Title: Equus caballus Tropomyosin 1 (TPM1) [A0A3Q2GX84]

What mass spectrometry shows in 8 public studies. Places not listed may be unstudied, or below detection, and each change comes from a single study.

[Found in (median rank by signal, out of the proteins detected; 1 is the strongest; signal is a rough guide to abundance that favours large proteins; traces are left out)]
dental pulp; no. 22 of 880 (1 study)
myofibroblasts; no. 88 of 3200 (1 study)
left ventricle; no. 210 of 3600 (2 studies, 190 to 240)
endometrium; no. 220 of 2000 (1 study)
common digital extensor tendon; no. 330 of 3800 (1 study)
superficial digital flexor tendon; no. 380 of 4600 (1 study)
deep digital flexor tendon; no. 380 of 3900 (1 study)
right ventricle; no. 430 of 4600 (1 study)
left atrium; no. 400 of 3100 (3 studies, 140 to 600)
right atrium; no. 540 of 3900 (2 studies, 200 to 880)
articular cartilage; no. 650 of 3000 (1 study)